== Rhizobium favelukesii metZ (O-succinylhomoserine sulfhydrylase) [W6RCA8] ==

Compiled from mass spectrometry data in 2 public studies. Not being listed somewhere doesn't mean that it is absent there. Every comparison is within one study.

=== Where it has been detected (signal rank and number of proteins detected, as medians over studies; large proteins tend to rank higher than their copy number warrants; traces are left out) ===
cultured cells [rank 740 of 3300 (1 study)]

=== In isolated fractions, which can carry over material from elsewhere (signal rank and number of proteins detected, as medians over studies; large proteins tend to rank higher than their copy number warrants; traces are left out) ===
cultured cells, cytosol [rank 190 of 1800 (1 study)]
cultured cells, membranes [rank 840 of 2800 (1 study)]